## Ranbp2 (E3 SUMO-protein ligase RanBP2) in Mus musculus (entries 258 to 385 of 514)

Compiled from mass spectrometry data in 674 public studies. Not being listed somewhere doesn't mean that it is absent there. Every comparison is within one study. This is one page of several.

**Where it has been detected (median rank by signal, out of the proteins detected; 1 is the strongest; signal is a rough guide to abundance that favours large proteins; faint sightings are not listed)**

• heart | #1900 of 4200 (17 studies, middle half 1000 to 2200)
• epididymal white adipose tissue | #2200 of 5500 (4 studies, 1500 to 2900)
• morula | #2000 of 4300 (2 studies, 1600 to 2300)
• skeletal muscle | #1900 of 3800 (9 studies, middle half 1700 to 2100)
• cardiomyocytes | #2300 of 5800 (2 studies, 950 to 3600)
• thoracic aorta | #2700 of 7900 (1 study)
• abscess interface (Mus musculus with Staphylococcus aureus) | #1400 of 2200 (1 study)
• peritoneal macrophages | #2500 of 6800 (1 study)
• hippocampus | #2100 of 4700 (26 studies, middle half 1500 to 2400)
• pancreatic cancer organoids | #2200 of 5100 (1 study)
• 3T3-L1 adipocytes | #1700 of 3000 (1 study)
• Hoxb8-derived macrophages | #2300 of 5100 (2 studies, 2000 to 2600)
• cerebellum | #2000 of 3600 (9 studies, middle half 1300 to 2300)
• gonadal white adipocytes | #3000 of 7600 (1 study)
• aorta | #2300 of 4400 (3 studies, 2100 to 2700)
• skin | #1800 of 2700 (3 studies, 1200 to 2500)
• cortex | #2200 of 4200 (1 study)
• soleus muscle | #2400 of 4900 (4 studies, 1500 to 2800)
• sperm | #2300 of 4600 (2 studies, 1700 to 3000)
• cultured microglia | #2900 of 7000 (1 study)
• oocytes | #2200 of 3700 (3 studies, 1400 to 2800)
• primary hepatocytes | #2500 of 4900 (2 studies, 1900 to 3200)
• sciatic nerve | #3000 of 6700 (4 studies, 1400 to 3300)
• right ventricle | #2600 of 4900 (3 studies, 1500 to 3000)
• circle of Willis | #2400 of 4000 (1 study)
• dentate gyrus | #2800 of 4700 (1 study)
• nucleus accumbens | #3000 of 5400 (1 study)
• frontal cortex | #3000 of 5400 (2 studies, 2600 to 3400)
• mixed forebrain culture | #2300 of 3300 (1 study)
• late 2-cell embryo | #3000 of 5200 (2 studies, 2600 to 3400)
• spinal cord | #3000 of 5300 (2 studies, 2100 to 3900)
• left ventricle | #2900 of 4900 (4 studies, 1300 to 3400)
• midbrain | #3000 of 5100 (1 study)
• late 1-cell embryo | #3200 of 5200 (2 studies, 2700 to 3700)
• hypothalamus | #3800 of 6700 (4 studies, 3500 to 3800)
• hippocampal neurons | #4600 of 8000 (1 study)

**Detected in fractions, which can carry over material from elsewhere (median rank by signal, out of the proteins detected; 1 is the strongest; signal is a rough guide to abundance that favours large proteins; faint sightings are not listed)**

• forebrain excitatory neurons, nucleus | #10 of 2100 (1 study)
• brain, pericentric heterochromatin | #45 of 2800 (1 study)
• early differentiated embryonic stem cells, chromatin | #61 of 4200 (1 study)
• epiblast stem cells, chromatin | #81 of 4000 (1 study)
• liver, pericentric heterochromatin | #63 of 2100 (1 study)
• embryonic stem cells, nuclear extract | #86 of 3200 (2 studies, 36 to 140)
• MH-S cells, extracellular vesicles | #110 of 4300 (1 study)
• brain, nucleus | #110 of 3100 (1 study)
• embryonic stem cells, chromatin | #130 of 3500 (5 studies, 45 to 780)
• pluripotent stem cells, chromatin | #190 of 5600 (1 study)
• liver, nucleus | #140 of 2800 (1 study)
• pancreas, soluble fraction | #250 of 4000 (1 study)
• embryonic stem cells, mitotic chromosomes | #220 of 3100 (1 study)
• cerebral cortex, synaptoneurosomes | #370 of 8600 (1 study)
• embryonic stem cells, nucleus | #270 of 4200 (3 studies, 18 to 560)
• leptotene/zygotene spermatocytes, chromatin | #180 of 1700 (1 study)
• C2C12 cells, nucleus | #340 of 5800 (1 study)
• pancreatic cancer cells, cell surface | #110 of 590 (1 study)
• stem cells, chromatin | #370 of 4600 (1 study)
• brain endothelial cells, extracellular vesicles | #440 of 4900 (1 study)
• embryonic stem cells, cytosol | #380 of 3300 (1 study)
• spinal cord, insoluble fraction | #510 of 3800 (1 study)
• tail tendon, soluble fraction | #420 of 2600 (1 study)
• cerebellum, synaptic membranes | #520 of 3000 (1 study)
• heart left ventricle, soluble fraction | #620 of 3800 (1 study)
• induced regulatory T cells, cell surface | #490 of 2400 (1 study)
• small intestinal epithelial cells, membranes | #840 of 6400 (1 study)
• pachytene/diplotene/diakinesis spermatocytes, chromatin | #480 of 2000 (1 study)
• primary hepatocytes, insoluble fraction | #500 of 2200 (1 study)
• hepatic stellate cells, membranes | #700 of 3900 (1 study)
• mesothelial cells, membranes | #890 of 6000 (1 study)
• RAW264.7 cells, phagosomes | #640 of 2800 (1 study)
• mesothelial cells, cytosol | #810 of 4200 (1 study)
• embryonic fibroblasts, chromatin gradient fraction 2 | #580 of 1900 (1 study)
• hippocampus, synaptic membranes | #710 of 2900 (1 study)
• striatum, synaptic membranes | #740 of 3000 (1 study)
• prefrontal cortex, synaptic membranes | #770 of 3100 (1 study)
• heart, decellularized extracellular matrix | #720 of 2600 (1 study)
• bone marrow, membranes | #1300 of 8500 (1 study)
• iKras PDAC cells, RNA-bound proteins (OOPS interface) | #780 of 2600 (1 study)
• gastrocnemius muscle, soluble fraction | #1000 of 4300 (1 study)
• liver, nuclear extract | #1300 of 6500 (1 study)
• small intestinal epithelial cells, cytosol | #1100 of 4900 (1 study)
• retina outer nuclear layer, outer nuclear layer | #900 of 3200 (1 study)
• brown adipose tissue, mitochondria | #1100 of 4300 (1 study)
• heart, membranes | #1200 of 4900 (1 study)
• liver, cytoplasm | #1400 of 6600 (1 study)
• liver, post-nuclear supernatant | #1100 of 3800 (1 study)
• hippocampus, cytosol | #1900 of 7800 (1 study)
• kidney, nuclear extract | #1800 of 7200 (1 study)
• cerebral cortex, cytosol | #2100 of 8200 (1 study)
• lung, nuclear extract | #2100 of 7400 (1 study)
• gonadal white adipocytes, culture medium | #2000 of 6900 (1 study)

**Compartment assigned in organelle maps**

• nucleus | liver, RAW264.7 cells

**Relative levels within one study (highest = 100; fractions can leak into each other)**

• blastocyst 100, morula 12
• spleen 100, kidney 83, lung 67, thymus 6
• blastocyst 100, morula 53, 8-cell embryo 50, 4-cell embryo 28, down to MII oocytes 21
• microglia 100, BV-2 cells 45, cultured microglia 21
• spleen 100, bone marrow 99, small intestine 88, liver 74, down to heart 37
• fractions of 4T1 cells: large extracellular vesicles 100, small extracellular vesicles 74, 2800 g pellet 67, blebbisomes 50

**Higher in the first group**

• mouse oocytes and preimplantation embryos | 8-cell embryo vs 4-cell embryo | 1.7x (n=3)
• secreted proteins in concentrated culture supernatant of mouse 9091 pancreatic cancer cells | trametinib plus nintedanib (3 days) vs untreated | 4.7x (n=3)
• secreted proteins in concentrated culture supernatant of mouse 9091 pancreatic cancer cells | trametinib plus nintedanib (7 days) vs untreated | 4.9x (n=3)
• blastocysts from C57BL/6J female x PWK/PhJ male mice, cultured in vitro from 8-cell embryos vs full-grown oocytes of C57BL/6J female mice | blastocyst vs full-grown oocyte | 9.3x (n=2)
• EpCAM+ colonic epithelial cells sorted from distal colon of C57BL/6 mice | CRM12 C. rodentium-attached cells (6 dpi) vs uninfected | 1.3x (n=3)
• corpus callosum of mice | lysolecithin lesion at 7 dpi vs no injection | 1.8x (n=4)
• corpus callosum of mice | lysolecithin lesion at 14 dpi vs no injection | 1.9x (n=5)
• epididymal visceral white adipose tissue of mice | 8 weeks high-fat diet vs 8 weeks regular chow | 3.9x (n=5)
• epididymal visceral white adipose tissue of mice | 4 weeks high-fat diet then 4 weeks chow vs 8 weeks regular chow | 3.2x (n=5)
• kidney of adult mice | unilateral ureteral obstruction vs sham operation | 2.4x (n=5)
• mouse embryonic fibroblast (MEF) cells | osmotic stress (sucrose 450 mosm/L, 24 h) vs control medium, both mock transfected | 1.5x (n=5)
• mouse embryonic fibroblast (MEF) cells | osmotic stress (sucrose 450 mosm/L, 24 h) vs control medium, both Bpgm knockdown | 1.6x (n=5)
• polysome fraction from neocortex of CD-1 mice | E17 vs E15.5 | 2.6x (n=3)
• primary hepatocytes isolated from liver of adult male C57BL/6NTac mice and 2D-cultured vs liver of adult male C57BL/6NTac mice | 24 h 2D culture of primary hepatocytes vs whole liver | 3x (n=8)

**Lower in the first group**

• membrane fraction of bone marrow cells from INR leukemic mice co-cultured with bone marrow endothelial cells | Compound 27 Elovl1 inhibitor (7 days) vs vehicle | 1.9x (n=3)
• ribosome-associated proteins enriched by RAPIDASH from mouse E14 embryonic stem cells vs ribosome-containing sucrose cushion pellet from mouse E14 embryonic stem cells | RAPIDASH eluate vs sucrose cushion pellet | 1.4x (n=3)
• Slc33a1 knockout KPK mouse lung cancer cells | Slc33a1 knockout with empty vector vs Slc33a1 cDNA add-back | 1.4x (n=3)
• livers of adult female mice after 24 h fasting | hepatocyte Tsc1 knockout with RagA GTP vs wild type | 1.4x (n=4)
• cultured primary mouse mast cells | IgE and IL-4 vs untreated | 1.7x (n=4)
• neocortex lysate of CD-1 mice | P0 vs E17 | 1.8x (n=3)
• triceps muscle of mice | exercise training vs sedentary | 2x (n=5)
• visceral white adipose tissue of adult male C57BL/6 mice | high-fat diet in low responders vs control diet | 1.7x (n=6)

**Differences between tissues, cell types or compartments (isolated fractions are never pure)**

• Mus musculus | brain capillary fraction vs whole brain lysate | 3.6x higher (n=4)
• Mus musculus | isolated brain endothelial cells vs full brain tissue | 3.8x higher (n=4)
• Mus musculus | distal vs proximal colon epithelium | 1.7x lower (n=4)
• Mus musculus nuclear extract | kidney vs liver, ZT4 | 1.7x lower (n=3)
• Mus musculus | abscess vs cortex, 4 days post infection | 4x higher (n=3)
• Mus musculus | liver vs brain | 1.4x higher (n=2)
• Mus musculus nuclear extract | lung vs liver, ZT7 | 2.9x lower (n=3)
• mouse neural stem cells | nucleus vs whole cell input | 1.7x higher (n=4)
• mouse neural stem cells | nucleus vs cytosol | 1.5x higher (n=4)
• Mus musculus | podocytes vs endothelial cells | 1.6x lower (n=5)